== Protein changes in J774A.1 mouse macrophages 12 h after infection with Mycobacterium smegmatis grown in 7H9 broth with glycerol ==

J774A.1 mouse macrophages were infected with Mycobacterium smegmatis that had been grown in standard Middlebrook 7H9 broth with glycerol, and compared with uninfected cells 12 hours later. Extracellular bacteria were killed with gentamicin after one hour. M. smegmatis is a non-pathogenic relative of the tuberculosis bacterium and is used to model how mycobacteria interact with host phagocytes.

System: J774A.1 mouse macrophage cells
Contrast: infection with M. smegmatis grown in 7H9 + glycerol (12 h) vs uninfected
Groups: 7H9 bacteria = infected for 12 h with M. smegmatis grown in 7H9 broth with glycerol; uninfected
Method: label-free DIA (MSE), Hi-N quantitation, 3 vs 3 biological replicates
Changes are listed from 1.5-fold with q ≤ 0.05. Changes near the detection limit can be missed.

Of 433 proteins tested, 2 were higher and 1 lower in “7H9 bacteria” than in “uninfected”.

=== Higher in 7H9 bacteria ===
Ifitm3/Ifitm2, Interferon-induced transmembrane protein 3 [Q9CQW9] — 2.4x
Sqstm1, Sequestosome-1 [Q64337] — 2.4x

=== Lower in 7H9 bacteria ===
Coro1c, Coronin-1C [Q9WUM4] — 2.3x

The interferon-induced transmembrane protein IFITM3 and the autophagy receptor sequestosome-1 (p62) rise. Sequestosome-1 targets intracellular bacteria for autophagic clearance, and IFITM3 is a marker of an interferon response. Coronin-1C, an actin-binding protein, falls.